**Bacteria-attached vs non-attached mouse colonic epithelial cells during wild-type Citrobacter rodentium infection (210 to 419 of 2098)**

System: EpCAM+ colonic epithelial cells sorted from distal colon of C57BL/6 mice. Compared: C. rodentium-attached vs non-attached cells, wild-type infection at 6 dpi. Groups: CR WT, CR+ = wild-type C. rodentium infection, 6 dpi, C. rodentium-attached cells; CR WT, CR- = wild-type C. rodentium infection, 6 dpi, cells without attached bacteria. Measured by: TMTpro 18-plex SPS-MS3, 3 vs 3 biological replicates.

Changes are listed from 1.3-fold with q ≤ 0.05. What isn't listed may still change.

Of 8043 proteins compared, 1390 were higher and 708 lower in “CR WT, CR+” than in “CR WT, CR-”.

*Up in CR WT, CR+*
gene_name	accession	protein_name	fold_change	same_direction_in
ROD_17311	D2TL41	Protein yciN	13x	3/3
modF	D2TPG4	Putative molybdenum transport ATP-binding protein (Photorepair protein PhrA)	13x	3/3
ROD_34511	D2TPX8	Putative sodium/hydrogen exchanger	13x	3/3
ROD_11651	D2TTT7	Putative nucleotide-binding protein	13x	3/3
eae	D2TKE6	Intimin	13x	3/3
purE	D2TLX4	N5-carboxyaminoimidazole ribonucleotide mutase	13x	3/3
ROD_35531	D2TQX4	Putative short chain dehydrogenase	13x	3/3
pdxK	D2TSF6	pyridoxal kinase	13x	3/3
elbB	D2TP73	Glyoxalase	13x	3/3
selD	D2TUK3	Selenide, water dikinase	13x	3/3
pgk	D2TTN4	Phosphoglycerate kinase	13x	3/3
kfcC	D2TIR7	Putative fimbrial subunit	13x	3/3
rplU	D2TP96	50S ribosomal protein L21	13x	3/3
thrA	D2TGQ2	Bifunctional aspartokinase/homoserine dehydrogenase	13x	3/3
slyB	D2THJ5	Outer membrane lipoprotein	13x	3/3
ROD_26961	D2TH33	UPF0304 protein ROD_26961	13x	3/3
purA	D2TN14	Adenylosuccinate synthetase	13x	3/3
kdpB	D2TNK7	Potassium-transporting ATPase ATP-binding subunit	13x	3/3
accC	D2TNC5	Biotin carboxylase	13x	3/3
adk	D2TLV1	Adenylate kinase	13x	3/3
pckA	D2TLN6	Phosphoenolpyruvate carboxykinase (ATP)	13x	3/3
ROD_14861	D2TIC3	Selenoprotein YdfZ	13x	3/3
ilvN	D2THZ8	acetolactate synthase	13x	3/3
infB	D2TQ06	Translation initiation factor IF-2	13x	3/3
nlpB	D2TTB2	Outer membrane protein assembly factor BamC	13x	3/3
hflK	D2TN11	Protein HflK	13x	3/3
ROD_46411	D2TPA3	CRM domain-containing protein	13x	3/3
hemX	D2TV27	Putative uroporphyrinogen-III C-methyltransferase	13x	3/3
ROD_12341	D2TUE4	Four-helix bundle copper-binding protein	13x	3/3
ROD_47691	D2TQY9	LysR-family transcriptional regulator	13x	3/3
tkrA	D2TJV3	Glyoxylate/hydroxypyruvate reductase B	12x	3/3
gloA	D2THI7	Lactoylglutathione lyase	12x	3/3
tolB	D2TPE2	Tol-Pal system protein TolB	12x	3/3
ROD_23191	D2TSA1	UPF0352 protein ROD_23191	12x	3/3
mscL	D2TN97	Large-conductance mechanosensitive channel	12x	3/3
ROD_27911	D2THV1	Putative periplasmic solute-binding protein of ABC transporter	12x	3/3
ROD_27941	D2THV4	Putative aminotransferase	12x	3/3
aceF	D2THC6	Acetyltransferase component of pyruvate dehydrogenase complex	12x	3/3
rne	D2TTR9	Ribonuclease E	12x	3/3
pemK	D2TV82	mRNA interferase	12x	3/3
ompR	D2TLN4	Two-component response regulator	12x	3/3
ahpC	D2TMP6	Alkyl hydroperoxide reductase C	12x	3/3
fabF	D2TTS9	3-oxoacyl-[acyl-carrier-protein] synthase 2	12x	3/3
dsbA	D2TUX9	Thiol:disulfide interchange protein	12x	3/3
hslT	D2THX5	Small heat shock protein IbpA	12x	3/3
ROD_00481	D2TGM5	ISCro4 transposase	12x	3/3
ptsI	D2TSF4	Phosphoenolpyruvate-protein phosphotransferase	12x	3/3
hisJ	D2TH54	Histidine ABC transporter, substrate-binding periplasmic protein	12x	3/3
pduJ	D2TPR3	Propanediol utilization protein	12x	3/3
glnK	D2TLS7	Nitrogen regulatory protein P-II	12x	3/3
rho	D2TH62	Transcription termination factor Rho	12x	3/3
hpt	D2THE2	Hypoxanthine phosphoribosyltransferase	12x	3/3
lrp	D2TRE3	Leucine-responsive regulatory protein	12x	3/3
aspC	D2TS65	Aminotransferase	12x	3/3
rpsJ	D2TMI2	30S ribosomal protein S10	12x	3/3
ROD_40201	D2THB8	Putative NADPH-dependent FMN reductase	12x	3/3
iscS	D2TTY6	Cysteine desulfurase IscS	12x	3/3
trpR	D2TTP7	Trp operon repressor	12x	3/3
aceE	D2TGQ1	Pyruvate dehydrogenase E1 component	12x	3/3
talB	D2TGI4	Transaldolase	12x	3/3
rpsC	D2TMI9	30S ribosomal protein S3	12x	3/3
lipA	D2TNF2	Lipoyl synthase	12x	3/3
secD	D2TKZ4	Protein translocase subunit SecD	12x	3/3
btuB	D2TTI4	Vitamin B12 transporter BtuB	12x	3/3
ROD_15771	D2TJC7	Possible exported protein	12x	3/3
ROD_35701	D2TRM2	Putative monooxygenase	12x	3/3
hupB	D2TLR6	DNA-binding protein HU-beta	12x	3/3
gnd	D2TQI4	6-phosphogluconate dehydrogenase, decarboxylating	12x	3/3
stpA	D2TM54	DNA-binding protein	12x	3/3
pykF	D2TGX4	Pyruvate kinase	12x	3/3
pheS	D2TGU2	Phenylalanine--tRNA ligase alpha subunit	12x	3/3
rpsT	D2TGI6	30S ribosomal protein S20	12x	3/3
fldA	D2TNJ6	Flavodoxin	12x	3/3
rpsS	D2TMI7	30S ribosomal protein S19	12x	3/3
lysC	D2TSP0	Aspartokinase	12x	3/3
minD	D2TM17	Septum site-determining protein MinD	12x	3/3
ROD_29971	D2TKF9	T3SS component	12x	3/3
gdhA	D2TUK6	Glutamate dehydrogenase	12x	3/3
prfB	D2TSQ9	Peptide chain release factor 2	12x	3/3
ppc	D2TTJ4	Phosphoenolpyruvate carboxylase	12x	3/3
oppA	D2TL73	Oligopeptide ABC transporter, substrate-binding protein	12x	3/3
rplN	D2TMJ3	50S ribosomal protein L14	12x	3/3
greA	D2TPA2	Transcription elongation factor GreA	12x	3/3
galU	D2TL80	UTP--glucose-1-phosphate uridylyltransferase	12x	3/3
metF	D2TTK5	Methylenetetrahydrofolate reductase	12x	3/3
rplE	D2TMJ5	50S ribosomal protein L5	12x	3/3
rplK	D2TTH5	50S ribosomal protein L11	12x	3/3
menB	D2TH07	1,4-dihydroxy-2-naphthoyl-CoA synthase	12x	2/2
rpsL	D2TMF8	30S ribosomal protein S12	11x	3/3
hslU	D2TU53	ATP-dependent protease ATPase subunit HslU	11x	3/3
ROD_13761	D2TGX5	Putative ABC transporter ATP-binding protein	11x	3/3
ROD_13891	D2THF8	Putative periplasmic solute-binding protein	11x	3/3
fusA	D2TMG0	Elongation factor G	11x	3/3
cysJ	D2TKK0	Sulfite reductase	11x	3/3
rplS	D2TUN0	50S ribosomal protein L19	11x	3/3
groS	D2TMA2	Co-chaperonin GroES	11x	3/3
rpoZ	D2TIV4	DNA-directed RNA polymerase subunit omega	11x	3/3
tktA	D2TTM1	Transketolase	11x	3/3
grxB	D2TT71	Glutaredoxin 2	11x	3/3
thrS	D2TGT7	Threonine--tRNA ligase	11x	3/3
tyrS	D2THJ9	Tyrosine--tRNA ligase	11x	3/3
rhlB	D2TH65	ATP-dependent RNA helicase RhlB	11x	3/3
argG	D2TPC2	Argininosuccinate synthase	11x	3/3
clpB	D2TU45	Chaperone protein ClpB	11x	3/3
nrdD	D2TNX0	Anaerobic ribonucleoside-triphosphate reductase	11x	3/3

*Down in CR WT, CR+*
symbol	accession	protein_name	fold_change	same_direction_in
Utp14a	Q640M1	U3 small nucleolar RNA-associated protein 14 homolog A	2.1x	3/3
Gnl3	Q8CI11	Guanine nucleotide-binding protein-like 3	2.1x	3/3
Rrp12	Q6P5B0	RRP12-like protein	2.1x	3/3
Cep55	Q8BT07	Centrosomal protein of 55 kDa	2.1x	3/3
Dohh	Q99LN9	Deoxyhypusine hydroxylase	2.1x	3/3
Utp18	Q5SSI6	U3 small nucleolar RNA-associated protein 18 homolog	2.1x	3/3
Chmp1b2	Q9CQD4	Charged multivesicular body protein 1B2	2.1x	3/3
Wdr12	Q9JJA4	Ribosome biogenesis protein WDR12	2x	3/3
Pole	Q9WVF7	DNA polymerase epsilon catalytic subunit A	2x	3/3
Bag2	Q91YN9	BAG family molecular chaperone regulator 2	2x	3/3
Rrs1	Q9CYH6	Ribosome biogenesis regulatory protein homolog	2x	3/3
Noc3l	Q8VI84	Nucleolar complex protein 3 homolog	2x	3/3
Dcaf13	Q6PAC3	DDB1- and CUL4-associated factor 13	2x	3/3
Thumpd3	P97770	tRNA (guanine(6)-N(2))-methyltransferase THUMP3	2x	3/3
Tbl3	Q8C4J7	Transducin beta-like protein 3	2x	3/3
Ptges3	Q9R0Q7	Prostaglandin E synthase 3	2x	3/3
Zcchc9	Q8R1J3	Zinc finger CCHC domain-containing protein 9	2x	3/3
Imp4	Q8VHZ7	U3 small nucleolar ribonucleoprotein protein IMP4	2x	3/3
Rpf1	Q7TND5	Ribosome production factor 1	2x	3/3
Dhx33	Q80VY9	ATP-dependent RNA helicase DHX33	2x	3/3
Chga	P26339	Chromogranin-A	2x	3/3
Bop1	P97452	Ribosome biogenesis protein BOP1	2x	3/3
Rbm19	Q8R3C6	Probable RNA-binding protein 19	2x	3/3
Traf2	P39429	TNF receptor-associated factor 2	2x	3/3
Scd2	P13011	Stearoyl-CoA desaturase 2	2x	3/3
Rel	P15307	Proto-oncogene c-Rel	2x	3/3
Brix1	Q9DCA5	Ribosome biogenesis protein BRX1 homolog	2x	3/3
Mpzl1	Q3TEW6	Myelin protein zero-like protein 1	2x	3/3
Rrp9	Q91WM3	U3 small nucleolar RNA-interacting protein 2	2x	3/3
Pwp2	Q8BU03	Periodic tryptophan protein 2 homolog	2x	3/3
Nifk	Q91VE6	MKI67 FHA domain-interacting nucleolar phosphoprotein	2x	3/3
Smoc2	Q8CD91	SPARC-related modular calcium-binding protein 2	2x	3/3
Ddx52	Q8K301	Probable ATP-dependent RNA helicase DDX52	2x	3/3
Kcnq1	P97414	Potassium voltage-gated channel subfamily KQT member 1	2x	3/3
Ddx47	Q9CWX9	Probable ATP-dependent RNA helicase DDX47	2x	3/3
Wdr3	Q8BHB4	WD repeat-containing protein 3	2x	3/3
Noxa1	Q8CJ00	NADPH oxidase activator 1	2x	3/3
Cdk1	P11440	Cyclin-dependent kinase 1	2x	3/3
Ddx54	Q8K4L0	ATP-dependent RNA helicase DDX54	2x	3/3
Rexo4	Q6PAQ4	RNA exonuclease 4	2x	3/3
Cd81	P35762	CD81 antigen	2x	3/3
Ca12	Q8CI85	Carbonic anhydrase 12	2x	3/3
Utp4	Q8R2N2	U3 small nucleolar RNA-associated protein 4 homolog	2x	3/3
Cgas	Q8C6L5	Cyclic GMP-AMP synthase	2x	3/3
Wdr43	Q6ZQL4	WD repeat-containing protein 43	2x	3/3
Gpatch4	Q3TFK5	G patch domain-containing protein 4	2x	3/3
Abt1	Q9QYL7	Activator of basal transcription 1	2x	3/3
Utp15	Q8C7V3	U3 small nucleolar RNA-associated protein 15 homolog	2x	3/3
Fads2	Q9Z0R9	Acyl-CoA 6-desaturase	2x	3/3
Nol11	Q8BJW5	Nucleolar protein 11	2x	3/3
Rsl24d1	Q99L28	Probable ribosome biogenesis protein RLP24	1.9x	3/3
Ddx56	Q9D0R4	Probable ATP-dependent RNA helicase DDX56	1.9x	3/3
Utp3	Q9JI13	Something about silencing protein 10	1.9x	3/3
Wdr75	Q3U821	WD repeat-containing protein 75	1.9x	3/3
Tifa	Q793I8	TRAF-interacting protein with FHA domain-containing protein A	1.9x	3/3
Aatf	Q9JKX4	Protein AATF	1.9x	3/3
Ptma	P26350	Prothymosin alpha	1.9x	3/3
Txndc17	Q9CQM5	Thioredoxin domain-containing protein 17	1.9x	3/3
Pgd	Q9DCD0	6-phosphogluconate dehydrogenase, decarboxylating	1.9x	3/3
Pum3	Q8BKS9	Pumilio homolog 3	1.9x	3/3
Rsl1d1	Q8BVY0	Ribosomal L1 domain-containing protein 1	1.9x	3/3
Cyba	Q61462	Cytochrome b-245 light chain	1.9x	3/3
Naip2	Q9QUK4	Baculoviral IAP repeat-containing protein 1b	1.9x	3/3
Pdss1	Q33DR2	All trans-polyprenyl-diphosphate synthase PDSS1	1.9x	3/3
Ddx24	Q9ESV0	ATP-dependent RNA helicase DDX24	1.9x	3/3
Utp25	Q8BTT6	U3 small nucleolar RNA-associated protein 25 homolog	1.9x	3/3
Relb	Q04863	Transcription factor RelB	1.9x	3/3
Ebna1bp2	Q9D903	Probable rRNA-processing protein EBP2	1.9x	3/3
Rbm28	Q8CGC6	RNA-binding protein 28	1.9x	3/3
Slfn9	B1ARD6	Schlafen family member 9	1.9x	3/3
Twnk	Q8CIW5	Twinkle mtDNA helicase	1.9x	3/3
Mybbp1a	Q7TPV4	Myb-binding protein 1A	1.9x	3/3
Rrp15	Q9CYX7	RRP15-like protein	1.9x	3/3
Atad5	Q4QY64	ATPase family AAA domain-containing protein 5	1.9x	3/3
Ccdc86	Q9JJ89	Coiled-coil domain-containing protein 86	1.9x	3/3
Rpf2	Q9JJ80	Ribosome production factor 2 homolog	1.9x	3/3
Nle1	Q8VEJ4	Notchless protein homolog 1	1.9x	3/3
Nvl	Q9DBY8	Nuclear valosin-containing protein-like	1.9x	3/3
Ddx51	Q6P9R1	ATP-dependent RNA helicase DDX51	1.9x	3/3
Nfkb1	P25799	Nuclear factor NF-kappa-B p105 subunit	1.9x	3/3
Cmss1	Q9CZT6	Protein CMSS1	1.9x	3/3
H2-Aa	P14434	H-2 class II histocompatibility antigen, A-B alpha chain	1.8x	3/3
Wdr46	Q9Z0H1	WD repeat-containing protein 46	1.8x	3/3
Nek3	Q9R0A5	Serine/threonine-protein kinase Nek3	1.8x	3/3
Atad2	Q8CDM1	ATPase family AAA domain-containing protein 2	1.8x	3/3
Cldn2	O88552	Claudin-2	1.8x	3/3
Rnpep	Q8VCT3	Aminopeptidase B	1.8x	3/3
Txndc16	Q7TN22	Thioredoxin domain-containing protein 16	1.8x	3/3
Hmgcs2	P54869	Hydroxymethylglutaryl-CoA synthase, mitochondrial	1.8x	3/3
Rrp36	Q3UFY0	Ribosomal RNA processing protein 36 homolog	1.8x	3/3
Ncapd3	Q6ZQK0	Condensin-2 complex subunit D3	1.8x	3/3
Krr1	Q8BGA5	KRR1 small subunit processome component homolog	1.8x	3/3
Gtpbp4	Q99ME9	GTP-binding protein 4	1.8x	3/3
Lta4h	P24527	Leukotriene A-4 hydrolase	1.8x	3/3
Hk1	P17710	Hexokinase-1	1.8x	3/3
Srp9	P49962	Signal recognition particle 9 kDa protein	1.8x	3/3
Urb1	Q571H0	Nucleolar pre-ribosomal-associated protein 1	1.8x	3/3
Rbm34	Q8C5L7	RNA-binding protein 34	1.8x	3/3
Ppp1r1b	Q60829	Protein phosphatase 1 regulatory subunit 1B	1.8x	3/3
Pgk1	P09411	Phosphoglycerate kinase 1	1.8x	3/3
Slc16a10	Q3U9N9	Monocarboxylate transporter 10	1.8x	3/3
Adh1	P00329	Alcohol dehydrogenase 1	1.8x	3/3
Nom1	Q3UFM5	Nucleolar MIF4G domain-containing protein 1	1.8x	3/3
Slc12a2	P55012	Solute carrier family 12 member 2	1.8x	3/3
Rif1	Q6PR54	Telomere-associated protein RIF1	1.8x	3/3